Pyruvate kinase (CHLRE_02g147900v5) in Chlamydomonas reinhardtii

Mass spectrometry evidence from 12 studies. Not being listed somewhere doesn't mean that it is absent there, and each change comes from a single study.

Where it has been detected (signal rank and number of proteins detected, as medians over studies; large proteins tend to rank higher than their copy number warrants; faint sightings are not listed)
- cultured cells  rank 690 of 2600 (12 studies, middle half 300 to 830)

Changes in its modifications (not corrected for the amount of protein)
- S597 phosphorylation (CHLRE_02g147900v5): Chlamydomonas reinhardtii cells | PetD ΔN vs wild type | 1.8× higher (n=4)
- T587 phosphorylation (CHLRE_02g147900v5): Chlamydomonas reinhardtii cells | stt7 knockout vs wild type | 15× lower (n=4)